**fmtA (Teichoic acid D-alanine hydrolase), Staphylococcus aureus [Q2FZK3]**

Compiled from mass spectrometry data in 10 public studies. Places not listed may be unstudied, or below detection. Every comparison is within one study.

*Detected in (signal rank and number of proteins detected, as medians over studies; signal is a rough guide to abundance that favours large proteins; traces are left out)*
  cultured cells; #830 of 1500 (8 studies, middle half 700 to 900)

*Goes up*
  Staphylococcus aureus strain BPH2819 cultured cells; pooled human serum (2 h) vs RPMI 1640 medium (2 h): 2.3-fold (n=6)
  ciprofloxacin-resistant Staphylococcus aureus (strain NCTC 8325 background) vs ciprofloxacin-sensitive Staphylococcus aureus (strain NCTC 8325 background); ciprofloxacin-resistant vs ciprofloxacin-sensitive strain, both in TSB medium: 1.6-fold (n=3)
  Staphylococcus aureus USA300 JE2 strains grown in Mueller-Hinton broth; monensin-resistant mutant 2 vs susceptible parent strain: 1.5-fold (n=2)
  Staphylococcus aureus USA300 JE2 strains grown in Mueller-Hinton broth; monensin-resistant mutant 4 vs susceptible parent strain: 1.5-fold (n=2)
  Staphylococcus aureus NCTC 8325 cultures in exponential growth phase; 3.13 µM I16 vs DMSO, exponential phase: 2-fold (n=3)
  Staphylococcus aureus NCTC 8325 cultures in stationary growth phase; 3.13 µM I16 vs DMSO, stationary phase: 1.6-fold (n=3)